Mus musculus Inpp5a (Inositol polyphosphate-5-phosphatase A)

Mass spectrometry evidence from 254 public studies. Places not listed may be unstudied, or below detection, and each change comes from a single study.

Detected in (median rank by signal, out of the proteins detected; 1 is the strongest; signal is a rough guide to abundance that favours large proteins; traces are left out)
  liver sinusoidal endothelial cells	#540 of 6500 (1 study)
  MIN6 cells	#660 of 8300 (1 study)
  cerebellum	#600 of 3400 (9 studies, middle half 480 to 660)
  kidney glomerulus	#1100 of 8800 (1 study)
  thoracic aorta	#1000 of 7900 (1 study)
  cardiomyocytes	#960 of 5800 (2 studies, 900 to 1000)
  intestinal smooth muscle	#400 of 960 (1 study)
  glomeruli	#1300 of 9700 (1 study)
  thalamus	#1300 of 8800 (1 study)
  superior mesenteric artery	#670 of 2400 (1 study)
  glomerular endothelial cells	#920 of 4000 (1 study)
  Purkinje cells	#750 of 2600 (1 study)
  liver endothelial cells	#950 of 4100 (1 study)
  sperm	#1100 of 4200 (3 studies, 760 to 2300)
  mesangial cells	#1000 of 3500 (1 study)
  prefrontal cortex	#1500 of 5600 (4 studies, 1300 to 2300)
  lung	#1700 of 5700 (17 studies, middle half 1300 to 2300)
  right ventricle	#1600 of 4900 (3 studies, 1500 to 2300)
  brain	#1800 of 5800 (33 studies, middle half 1300 to 2300)
  right atrium	#1700 of 5500 (2 studies, 1400 to 2000)
  heart left ventricle	#1500 of 3900 (4 studies, 1000 to 1900)
  left atrium	#1700 of 5300 (2 studies, 1400 to 2000)
  aorta	#1600 of 4400 (3 studies, 1600 to 1900)
  striatum	#1900 of 5800 (6 studies, 890 to 2900)
  muscle	#1500 of 3500 (1 study)
  lens fiber cells	#1200 of 2300 (1 study)
  subcutaneous adipose tissue	#2300 of 8700 (1 study)
  visceral adipose tissue	#2300 of 8700 (1 study)
  adipose tissue	#2100 of 6500 (1 study)
  forebrain	#2200 of 7600 (1 study)
  heart	#1700 of 4200 (21 studies, middle half 1500 to 1800)
  cortical astrocytes	#2200 of 6500 (1 study)
  mixed forebrain culture	#1600 of 3300 (1 study)
  left ventricle	#1900 of 4900 (4 studies, 1700 to 2200)
  gonadal adipose tissue	#2200 of 6400 (1 study)
  brainstem	#2000 of 5000 (2 studies, 1900 to 2100)
  nucleus accumbens	#2100 of 5400 (1 study)
  cardiac outflow tract	#2300 of 6200 (1 study)
  hypothalamus	#2300 of 6300 (5 studies, 2000 to 2800)
  hippocampal neurons	#2600 of 7300 (2 studies, 1700 to 3500)
  stomach	#2700 of 7700 (3 studies, 2400 to 3200)
  sciatic nerve	#2600 of 7000 (3 studies, 2400 to 2900)
  heart infarct border zone	#1600 of 2900 (1 study)
  cerebral cortex	#2300 of 5600 (10 studies, middle half 2100 to 2500)
  ovary	#2600 of 6900 (2 studies, 360 to 4800)
  glomerulus	#2000 of 4200 (1 study)
  soleus muscle	#2300 of 5100 (2 studies, 1800 to 2800)
  aortic root	#1600 of 2400 (1 study)
  primary neurons	#3200 of 9200 (1 study)
  circle of Willis	#2100 of 4000 (1 study)
  lung tumor	#2500 of 5500 (1 study)
  podocytes	#2900 of 7400 (1 study)
  cerebral microvessels	#1600 of 2300 (1 study)
  cortex	#2500 of 5400 (2 studies, 2100 to 2900)
  retina	#2400 of 4800 (7 studies, 1400 to 2800)
  nucleus pulposus	#2200 of 4300 (1 study)
  brown adipose tissue	#2700 of 6000 (3 studies, 2600 to 3300)
  epididymal white adipose tissue	#2900 of 6700 (2 studies, 2500 to 3200)
  subcutaneous white adipose tissue	#3000 of 7100 (2 studies, 2500 to 3400)
  large intestine	#3000 of 7300 (1 study)
  hippocampus	#2600 of 5300 (21 studies, middle half 2200 to 2900)
  testis	#3200 of 7800 (4 studies, 2300 to 4200)
  lung fibroblasts	#3000 of 7100 (1 study)
  fibroblasts	#3300 of 7900 (1 study)
  cultured hippocampal neurons	#2500 of 4400 (1 study)
  liver-recruited macrophages	#2600 of 4600 (1 study)
  brain endothelial cells	#2700 of 4900 (4 studies, 1800 to 3300)
  quadriceps muscle	#2700 of 4700 (2 studies, 2200 to 3100)
  gonadal white adipocytes	#3400 of 7600 (1 study)
  cortical neurons	#3400 of 7700 (2 studies, 3000 to 3900)
  pericytes	#2800 of 5000 (1 study)
  colon	#3400 of 7500 (5 studies, 1500 to 4400)
  spinal cord	#2300 of 3300 (3 studies, 2100 to 2400)
  skin fibroblasts	#3000 of 5400 (1 study)
  NSC-34 cells	#3200 of 6300 (1 study)
  liver	#3300 of 6500 (15 studies, middle half 3100 to 4000)
  small intestine	#3200 of 6000 (2 studies, 2900 to 3500)
  midbrain	#3000 of 5100 (1 study)
  skeletal muscle	#3700 of 7500 (2 studies, 3700 to 3800)
  kidney tubules	#3400 of 6100 (2 studies, 3100 to 3700)
  hepatoma cells	#4100 of 8600 (1 study)
  small intestine epithelium	#3100 of 4900 (1 study)
  thymus	#4100 of 8000 (1 study)
  kidney	#3500 of 5900 (10 studies, middle half 3100 to 4000)
  calvarial osteoblasts	#3300 of 4800 (1 study)
  paw skin	#4200 of 6900 (2 studies, 3800 to 4500)
  pancreatic islets	#4200 of 7000 (2 studies, 3500 to 4900)
  spinal cord stem cell cultures	#4400 of 7700 (1 study)
  intestine	#4500 of 8000 (1 study)
  bEnd.3 cells	#3800 of 5600 (1 study)
  astrocytes	#4200 of 6800 (2 studies)
  dorsal root ganglion	#4500 of 7900 (3 studies, 1600 to 4700)
  embryonic fibroblasts	#4300 of 6700 (7 studies, 3900 to 5300)
  Hepa 1-6 cells	#4700 of 7800 (1 study)
  spleen	#5000 of 8500 (4 studies, 3700 to 6000)
  B16-F10 cells	#4800 of 7400 (1 study)
  pancreas	#5300 of 7900 (1 study)

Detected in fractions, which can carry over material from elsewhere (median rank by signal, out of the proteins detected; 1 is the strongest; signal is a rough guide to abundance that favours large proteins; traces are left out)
  lung, extracellular vesicles	#240 of 2600 (1 study)
  lung, integral membranes	#370 of 2200 (1 study)
  urinary bladder, integral membranes	#500 of 1800 (1 study)
  cerebral cortex, synaptoneurosomes	#1100 of 8600 (1 study)
  brain, synaptic vesicles	#710 of 3100 (1 study)
  forebrain, integral membranes	#580 of 1900 (1 study)
  heart left ventricle, soluble fraction	#840 of 3800 (1 study)
  brain and spinal cord, myelin	#930 of 4400 (1 study)
  brain microvessels, microvascular fragments	#1400 of 9100 (1 study)
  dermal microvascular endothelial cells, extracellular vesicles	#850 of 3300 (1 study)
  heart, decellularized extracellular matrix	#770 of 2600 (1 study)
  brain, membranes	#1100 of 3900 (3 studies, 630 to 1100)
  spinal cord, insoluble fraction	#1100 of 3800 (1 study)
  striatum, synaptosomes	#1700 of 7800 (1 study)
  gastrocnemius muscle, soluble fraction	#1300 of 4300 (1 study)
  cerebral cortex, synaptosomes	#1600 of 6400 (2 studies, 1200 to 2000)
  hippocampus, synaptosomes	#1900 of 6400 (2 studies, 1400 to 2400)

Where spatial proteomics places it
  plasma membrane	liver

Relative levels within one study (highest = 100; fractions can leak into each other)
  glomerular endothelial cells 100, mesangial cells 82, podocytes 13
  brain 100, kidney 28, liver 17
  lung 100
  cerebellum 100, cerebral cortex 20, hippocampus 18
  brain 100, kidney 31, liver 25
  lung 100, heart 97, brain 93, gonadal adipose tissue 67, down to liver 22
  dorsal spinal cord 100, sciatic nerve 87, dorsal root ganglion 32, paw skin 30
  cerebellum 100, striatum 24, tectum 22, septum 18, down to hippocampus 10
  fractions of 4T1 cells: motile vesicles 100, small extracellular vesicles 96, blebbisomes 62, large extracellular vesicles 56, down to 2800 g pellet 43

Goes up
  brain of C57BL/6J mice; 4 weeks vs 1 week of age: 3× (n=9)
  hearts of mice; Rbm20-R636Q homozygous (DCM) vs wild type, both given PBS: 1.4× (n=4)
  NP-40 soluble fraction of left ventricles of 14-17 week old mice; Rbm20 P635L knock-in vs wild type: 1.4× (n=6)
  NP-40 soluble fraction of left ventricles of 14-17 week old mice; Rbm20 R636Q knock-in vs wild type: 1.3× (n=6)
  matrix vesicles isolated from extracellular matrix of MC3T3-E1 mouse osteoblast cultures; day 21 vs day 7 of osteogenic differentiation: 1.4× (n=3)
  spleen of C57BL/6J mice; 4 weeks vs 1 week of age: 1.5× (n=10)

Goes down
  aorta arch of adult male Ldlr-/- mice; high-fat diet vs normal chow diet: 1.8× (n=5)
  EpCAM+ colonic epithelial cells sorted from distal colon of C57BL/6 mice; wild-type C. rodentium-attached cells (6 dpi) vs uninfected: 1.4× (n=3)
  EpCAM+ colonic epithelial cells sorted from distal colon of C57BL/6 mice; CRM12 C. rodentium-attached cells (6 dpi) vs uninfected: 1.4× (n=3)
  medium conditioned for 24 h by gonadal white adipose tissue adipocytes from high-fat-diet-fed mice; medium from Atg7 knockout adipocytes vs medium from wild type adipocytes, both on high-fat diet: 1.9× (n=4)
  intestinal epithelial cells isolated from the colon of mice; wild-type Citrobacter rodentium infection vs uninfected: 1.3× (n=2)
  livers of adult female mice after 24 h fasting; hepatocyte Tsc1 knockout with RagA GTP vs wild type: 1.5× (n=4)
  liver of mice; liver-specific Lonp1 knockout vs wild type: 1.7× (n=3)
  lung of adult male C57BL/6 mice; LPS plus insulin vs saline control: 1.6× (n=3)
  lung tissue of mice; bleomycin vs saline, in Vcan heterozygous mice: 1.6× (n=3)
  lung of adult C57BL/6J mice; bleomycin (21 days) vs PBS, in wild type: 1.4× (n=3)
  mouse RAW 264.7 macrophage cells; LPS (24 h) vs untreated: 2× (n=3)
  superior mesenteric artery of 14-week-old mice; smooth muscle-specific LRP1 knockout vs wild type: 4× (n=4)

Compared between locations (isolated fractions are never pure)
  extracellular vesicles from mouse 4T1 breast cancer cells; MoVes vs large EVs: 1.6× higher (n=3)
  Mus musculus; isolated brain endothelial cells vs full brain tissue: 2.4× lower (n=4)
  Mus musculus; cerebellum vs frontal cortex: 5.6× higher (n=8)
  Mus musculus; dorsal spinal cord vs dorsal root ganglia: 3.1× higher (n=6)
  laser-capture microdissected regions of mouse small intestine; crypt region (Paneth cell-enriched) vs smooth muscle: 3.1× lower (n=3)
  Mus musculus; kidney vs brain: 3.6× lower (n=2)
  Mus musculus; kidney vs brain: 3.3× lower (n=2)
  Mus musculus; liver vs brain: 5.7× lower (n=2)
  Mus musculus; liver vs brain: 4× lower (n=2)
  Mus musculus; lung vs kidney: quantified only in lung (n=3)
  Mus musculus nuclear extract; lung vs liver, ZT7: 11× higher (n=3)
  Mus musculus; podocytes vs endothelial cells: 7.9× lower (n=5)